**Drosophila melanogaster ATPase ASNA1 homolog (CG1598)**

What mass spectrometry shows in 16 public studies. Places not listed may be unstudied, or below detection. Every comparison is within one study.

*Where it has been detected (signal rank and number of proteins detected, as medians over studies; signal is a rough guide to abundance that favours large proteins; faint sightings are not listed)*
• S2R+ cells; #640 of 4200 (1 study)
• preblastoderm embryo extract; #830 of 2500 (1 study)
• testis; #1300 of 5700 (1 study)
• prepupa; #1700 of 6900 (1 study)
• male accessory gland; #870 of 1600 (1 study)
• whole body; #1600 of 4900 (2 studies, 1400 to 1700)
• embryo; #970 of 1600 (1 study)
• head; #1800 of 5300 (3 studies, 1500 to 2300)
• midgut; #1400 of 2400 (1 study)
• flight muscle; #1400 of 2200 (1 study)
• larva; #2500 of 5100 (2 studies, 1800 to 3200)

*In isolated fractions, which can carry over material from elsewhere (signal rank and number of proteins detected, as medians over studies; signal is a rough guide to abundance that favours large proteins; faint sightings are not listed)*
• L2-4 cells, membranes; #930 of 3900 (1 study)
• S2 cells, lipid droplets; #960 of 4100 (1 study)

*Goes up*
• POLγ exonuclease-deficient mtDNA mutator vs tamas wild-type control, in fat body of third instar Drosophila melanogaster larvae: 4× (n=4)
• P. entomophila infection (16 h) vs uninfected, in dissected guts of adult male Drosophila melanogaster: 1.6× (n=5)
• POLγ exonuclease-deficient mtDNA mutator vs tamas wild-type control, in whole third instar Drosophila melanogaster larvae: 2.7× (n=4)